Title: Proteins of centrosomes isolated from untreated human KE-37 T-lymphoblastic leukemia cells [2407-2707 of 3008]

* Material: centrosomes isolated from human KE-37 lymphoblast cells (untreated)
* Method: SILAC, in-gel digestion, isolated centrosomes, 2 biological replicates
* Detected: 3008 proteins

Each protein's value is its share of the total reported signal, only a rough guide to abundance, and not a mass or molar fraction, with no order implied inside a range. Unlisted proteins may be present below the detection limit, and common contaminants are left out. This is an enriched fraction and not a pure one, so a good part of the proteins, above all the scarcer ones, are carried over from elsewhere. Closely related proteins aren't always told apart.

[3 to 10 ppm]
* AATF
* ABHD10
* AKAP10
* AMPD2
* ANAPC1
* AP1S1
* APOO
* ARMT1
* ASPM
* ATAD1
* ATAD2
* BANF1
* BCAS2
* BDH1
* BLOC1S1
* C2CD5
* CCNY
* CEBPZ
* CELF1
* CENPM
* CNOT11
* COG3
* COG5
* COX5B
* CPOX
* CSRP1
* CYP51A1
* DAZAP1
* DBR1
* DCUN1D5
* DDX23
* DICER1
* DNAJC2
* DNTTIP2
* DPH5
* DTX3L
* DUSP9
* E2F4/E2F5
* EARS2
* ECHS1
* EHD4
* EIF1/EIF1B
* EIF4E2
* EIPR1
* EXOSC2
* FAM91A1
* FOXK1
* GABPB1
* GAK
* GALNT2
* GOSR1
* GPN1
* H1-10
* HARS1/HARS2
* HAX1
* HIBCH
* HK2/HK3
* HMG20A
* ILKAP
* IMPA1
* ISY1
* JAK1
* KIF13B
* KLC1
* KPNA5/KPNA6/KPNA1
* LSM2
* LZTS1
* MAN1A2
* MAN1B1
* MAP1S
* MDC1
* MED23
* METTL16
* MMS19
* MRPL24
* MRPL39
* MRPS18B
* MRPS21
* MRPS24
* MYG1
* MYO1D
* NDUFB6
* NELFE
* NMRAL1
* NOL6
* NOL9
* NPLOC4
* NXN
* PCID2
* PDXK
* PHKA2
* PIGT
* PMF1
* PML
* PMPCA
* POLR2J/POLR2J3/POLR2J2
* POR
* PPM1G
* PRIM2
* PRKCI
* PRPF31
* PRPF38A
* PRPF39
* PTPRCAP
* PUM3
* Q6ZSR9, Uncharacterized protein FLJ45252
* RAB3GAP2
* RAB9A
* RASA2
* RCN1
* RMDN3
* RTN4IP1
* SAP30BP
* SDHB
* SEC24C
* SEL1L
* SEPTIN3
* SEPTIN8
* SERPINH1
* SHTN1
* SIRT6
* SLBP
* SLC1A4
* SMARCD2
* SMCHD1
* SMYD2
* SNRNP40
* SQOR
* SRC
* SRPRA
* SRR
* SSR3
* STK24
* STXBP2
* TAF1/TAF1L
* TBC1D10C
* TESC
* TMEM230
* TOR1AIP1
* TPP1
* TRADD
* TRAPPC12
* TRAPPC6B
* TRIP12
* TRPV2
* TTC1
* TTC4
* TTI1
* TUBE1
* UBQLN4
* UTP14A
* VPS51
* WRNIP1
* YPEL5
* ZWILCH
* ZWINT

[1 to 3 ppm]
* ABT1
* ACBD3
* ACBD6
* ACOX3
* AFG2A
* AFG2B
* ALDH8A1
* ANAPC7
* ANKRD17/ANKHD1
* APOBEC3C
* APOL2
* ASF1B
* ATM
* ATP2A2/ATP2A1
* BIRC6
* BTBD1
* BTF3
* BTN3A2/BTN3A3/BTN3A1
* C17orf75
* CAMK1D
* CASP10
* CCDC167
* CLCN7
* CNOT2
* CNOT3
* COG4
* COG8
* COPS7A
* COQ9
* CSNK1G2
* CSTF1
* CTNNBL1
* DDI2
* DHRS7
* DHX38
* DIAPH2
* DIMT1
* DNAJB12
* DOCK10
* DOHH
* EDF1
* EEPD1
* EPHA1
* EXOC6
* EXOSC1
* FAH
* FBXO7
* FIBP
* FIP1L1
* FLAD1
* GBF1
* GCDH
* GFM1
* GRPEL1
* GTF3C3
* GTPBP10
* HECTD3
* HS2ST1
* HSDL2
* HSPBP1
* HSPE1
* HYCC1
* INTS11
* JAK3
* KLC4
* KNL1
* KYAT3
* LSG1
* MAD1L1
* MAP4
* MAPK8
* MCCC1
* MCCC2
* MON2
* MRPL40
* MTHFR
* MTR
* NAPRT
* NDRG1
* NDUFA8
* NDUFAF2
* NGDN
* NINJ2
* NOC3L
* NRM
* NSMCE2
* NSUN5
* NUP85
* OSTM1
* PARP12
* PCDH15
* PCYOX1L
* PDE12
* PDZD11
* PFDN1
* PHKG2
* PIK3CD
* POLD2
* POP1
* PROSER3
* PRPF4
* PSMB1
* PSMB4
* PSMG1
* PUSL1
* RBM10
* RBM5
* RDH14
* REL
* RGS19
* RIBC2
* RNPEP
* RPP30
* SCAF8
* SCFD2
* SEC63
* SELPLG
* SHMT1
* SKA1
* SPEF2
* STRN4
* SUMF2
* SYNE2
* TBC1D9B
* TCAF1
* TGFBRAP1
* TMX3
* TNFAIP3
* TRAPPC11
* TRRAP
* TSNAX
* TUT7
* UBR5
* UBXN6
* UCKL1
* UTP20
* VAMP3/VAMP2/VAMP1
* VIPAS39
* VPS41
* VPS50
* WDR75
* YME1L1
* ZC3H7A
* ZNG1E/ZNG1C/ZNG1A/…
* ZPR1